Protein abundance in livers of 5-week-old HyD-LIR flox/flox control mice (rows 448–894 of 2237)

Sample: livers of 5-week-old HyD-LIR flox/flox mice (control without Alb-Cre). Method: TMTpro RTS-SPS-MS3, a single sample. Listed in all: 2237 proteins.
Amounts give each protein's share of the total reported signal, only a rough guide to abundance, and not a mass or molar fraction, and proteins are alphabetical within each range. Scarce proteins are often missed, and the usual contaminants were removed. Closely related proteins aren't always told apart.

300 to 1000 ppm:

  Abcd3
  Abcf1
  Acaca
  Acad8
  Acad9
  Acbd3
  Acbd5
  Acot12
  Acot7
  Acp6
  Acsl4
  Acsm3
  Acsm5
  Acss2
  Acta1
  Actr2
  Adsl
  Afdn
  Afg3l2
  Agxt
  Agxt2
  Ahctf1
  Ahcyl1
  Akr1a1
  Akr1c13
  Akr1d1
  Alcam
  Aldh8a1
  Ambp
  Ank3
  Aox1
  Ap1g1
  Ap3b1
  Api5
  Apoe
  Arfgap1
  Arfgef1
  Arhgap17
  Arl8a
  As3mt
  Aspdh
  Atad3a
  Atg7
  Atl3
  Atp5f1c
  Atp6v1c1
  Atxn2l
  Baat
  Bag3
  Baiap2l1
  Bbox1
  Bcas2
  Bcl2l13
  Birc6
  Bzw1
  C5
  C8b
  Cad
  Calm2
  Canx
  Cap1
  Capn7
  Capza1
  Carmil1
  Cbr1
  Ccar1
  Ccar2
  Ccdc47
  Cdc42bpb
  Cfb
  Cgn
  Cgnl1
  Chchd3
  Chd4
  Ckap5
  Clip1
  Clmn
  Clpp
  Cmpk1
  Cndp2
  Cnn3
  Coasy
  Cobll1
  Col14a1
  Col18a1
  Cops5
  Coq9
  Coro1b
  Coro7
  Cox4i1
  Cox5b
  Cp
  Cpsf1
  Cpt1a
  Cryzl1
  Cstf3
  Cth
  Ctnnbl1
  Ctsb
  Cttn
  Cul4b
  Cyb5r3
  Cyp2a12
  Cyp2c23
  Cyp2c54
  Cyp2c70
  Cyp2j5
  Dbnl
  Dbt
  Dctn1
  Ddah1
  Ddb1
  Ddrgk1
  Ddx1
  Ddx17
  Ddx42
  Ddx5
  Decr2
  Dhrs1
  Dhrs4
  Dhx15
  Dis3l2
  Dnaja3
  Dpys
  Dynll2
  Eci2
  Ecpas
  Eea1
  Eef1g
  Ehd1
  Ehd3
  Eif3d
  Eif3g
  Eif3h
  Eif5
  Emc10
  Ephx1
  Eps8l2
  Erc1
  Erp44
  Etfa
  Etfb
  Exoc1
  F2
  F5
  Fam83h
  Farp1
  Farsb
  Fga
  Fggy
  Fis1
  Fkbp15
  Fkbp2
  Flna
  Flot2
  Fn1
  Fxr1
  Fyco1
  Gak
  Gbe1
  Gch1
  Gckr
  Gclm
  Gfm1
  Gfpt1
  Gimap4
  Gk
  Glb1
  Glyctk
  Gne
  Golga4
  Got1
  Gpd2
  Gpi
  Gpx4
  Gsn
  Gstm1
  Gstm2
  Gstm5
  Gtpbp1
  Gtpbp4
  H2az2
  H2bc18
  H6pd
  Habp4
  Hacl1
  Hadhb
  Hars1
  Helz2
  Hexb
  Hibadh
  Hm13
  Hmgcs2
  Hmgn5
  Hnrnpd
  Hnrnpll
  Hnrnpm
  Hnrnpul2
  Hoga1
  Hp
  Hrg
  Hsd11b1
  Hsd17b2
  Hsp90aa1
  Hspa1a
  Hspe1
  Hspg2
  Hsph1
  Htt
  Iars2
  Ide
  Idh2
  Idh3g
  Ido2
  Ighm
  Immt
  Inpp5f
  Iqgap1
  Itga1
  Itih4
  Kars1
  Khsrp
  Kif3b
  L3hypdh
  Lancl1
  Larp4b
  Lars1
  Letm1
  Letmd1
  Lgals8
  Lgals9
  Lrba
  Lsm8
  Lss
  Ltf
  Lypla1
  Man2b1
  Map2k1
  Matr3
  Mccc1
  Mcfd2
  Mia3
  Mib1
  Micu1
  Mlx
  Mlycd
  Mms19
  Mmut
  Mocos
  Mocs1
  Mogs
  Mon2
  Mpc2
  Mprip
  Mrc1
  Mrpl2
  Mrpl38
  Mrps10
  Mrps22
  Mtch2
  Mtif2
  Mug1
  Mup20
  Myg1
  Myh14
  Naca
  Nags
  Napg
  Nars2
  Nat8f2
  Ncl
  Ndufb11
  Ndufb8
  Ndufs1
  Ndufv1
  Nedd4
  Nemf
  Nhlrc2
  Nme1
  Nol8
  Npm1
  Nucb1
  Nudc
  Nudt6
  Nufip2
  Oat
  Ogdh
  Pa2g4
  Pacsin3
  Pafah1b1
  Pals2
  Parn
  Parp14
  Pbdc1
  Pcyox1
  Pdia6
  Pds5b
  Pdxk
  Pex1
  Pfkl
  Pfkm
  Pgam1
  Pgd
  Pklr
  Plbd1
  Plcb1
  Plcg1
  Plekha6
  Plrg1
  Pls3
  Pmpcb
  Pnn
  Polr2a
  Ppil4
  Ppp2r1a
  Ppp6r3
  Prodh2
  Psip1
  Psmb3
  Psmc3
  Psmc6
  Psmd11
  Psmd2
  Psmd4
  Psme1
  Pter
  Ptpn11
  Pxmp2
  Q8VE95 (UPF0598 protein C8orf82 homolog)
  Rab1a
  Rack1
  Rbm10
  Rbp1
  Rdh7
  Reps2
  Rictor
  Rnaseh2b
  Rnf40
  Rock2
  Rpa1
  Rpl13
  Rpl14
  Rpl23
  Rpl4
  Rpl6
  Rpl7
  Rpl8
  Rps15a
  Rps8
  Rps9
  Rtcb
  Sacm1l
  Samm50
  Scpep1
  Sdf4
  Sdha
  Sdhb
  Sds
  Sec14l4
  Sec16b
  Sec23a
  Sec23ip
  Sepsecs
  Septin4
  Serpina1d
  Serpina1e
  Serpinc1
  Serping1
  Serpinh1
  Sf3b1
  Sf3b3
  Sfpq
  Sfxn1
  Siae
  Smad5
  Smarca5
  Snrnp200
  Snx5
  Sod2
  Sord
  Spart
  Spen
  Spta1
  Srbd1
  Srrm1
  Srrt
  Srsf1
  Ssb
  St13
  Stag2
  Stat1
  Stau1
  Sugt1
  Tagln
  Tagln2
  Taldo1
  Tars1
  Tcea1
  Tcp1
  Tgm2
  Thnsl2
  Thoc7
  Tln2
  Tmed2
  Tmed9
  Tmem30a
  Tmf1
  Tnks1bp1
  Tnpo1
  Top2b
  Tpm3
  Tpmt
  Tpr
  Trmt1l
  Tsc1
  Ttpa
  Tubb2a
  Txlng
  Txndc17
  Txnrd1
  Tysnd1
  Ube3a
  Ube4a
  Uchl5
  Ufd1
  Ugt1a1
  Upb1
  Uqcr10
  Uqcrb
  Uqcrc1
  Uqcrq
  Urad
  Urah
  Usp10
  Usp5
  Vars1
  Vbp1
  Vdac1
  Vps45
  Vwa8
  Washc4
  Xdh
  Xpo1
  Yars2
  Zbtb20
  Znf598
  Znf638